gnuK (Gluconokinase), Pseudomonas putida [Q88HE4]

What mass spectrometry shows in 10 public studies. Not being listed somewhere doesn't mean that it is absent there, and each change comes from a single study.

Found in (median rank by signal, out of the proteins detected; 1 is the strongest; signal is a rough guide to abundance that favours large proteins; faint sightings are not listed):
  cultured cells  rank 500 of 2100 (10 studies, middle half 300 to 590)

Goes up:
  Pseudomonas putida KT2440 strain HGL0638 cultured in M9 glucose medium; isoprenol vs no isoprenol: 1.5x (n=3)
  Pseudomonas putida KT2440 cells; 50 uM PQQ vs DMSO, start-phase culture: 1.8x (n=4)

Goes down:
  Pseudomonas putida KT2440 wild-type strain cultures; acetate vs glucose as carbon source: quantified only in WT glucose (n=3)
  Pseudomonas putida KT2440 wild-type strain cultures; glucose with acetate vs glucose alone: 3.6x (n=3)
  Pseudomonas putida KT2440 wild-type cells carrying plasmid pTE518; 1 g/L isoprenol vs glucose: 1.6x (n=2)
  Pseudomonas putida KT2440 engineered strain 2595; 24 h vs 8 h in deepwell plates: 2x (n=3)
  Pseudomonas putida KT2440 engineered strain 2595; 48 h vs 8 h in deepwell plates: 2.4x (n=3)
  Pseudomonas putida KT2440 engineered strain 2595; 24 h vs 8 h in tubes: 2.1x (n=3)
  Pseudomonas putida KT2440 engineered strain 2595; 48 h vs 8 h in tubes: 3.4x (n=3)
  Pseudomonas putida KT2440 CRISPRi strains engineered for isoprenol production; CRISPRi PP_0368+PP_0437 vs control strain: 1.8x (n=3)
  Pseudomonas putida KT2440 CRISPRi strains engineered for isoprenol production; CRISPRi PP_0368+PP_0751+PP_0812+PP_0815 vs control strain: 1.7x (n=3)
  Pseudomonas putida KT2440 CRISPRi strains engineered for isoprenol production; CRISPRi PP_0368+PP_0751+PP_0813 vs control strain: 1.6x (n=3)
  Pseudomonas putida KT2440 CRISPRi strains engineered for isoprenol production; CRISPRi PP_0368+PP_0812+PP_0813+PP_0815 vs control strain: 2.1x (n=3); this study has 5 more such comparisons
  rhamnolipid-producing Pseudomonas putida JAG1 (KT2440 derivative) cells grown in M9 mineral medium; acetate vs glucose as sole carbon source: 72x (n=5)